== TG 27:1_18:1_18:1 ==

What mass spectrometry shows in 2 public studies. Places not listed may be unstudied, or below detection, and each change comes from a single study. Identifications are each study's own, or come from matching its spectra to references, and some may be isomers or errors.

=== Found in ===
skeletal muscle (Danio rerio): 1 study
superior frontal grey matter (Homo sapiens): 1 study
superior frontal white matter (Homo sapiens): 1 study
superior parietal grey matter (Homo sapiens): 1 study
superior parietal white matter (Homo sapiens): 1 study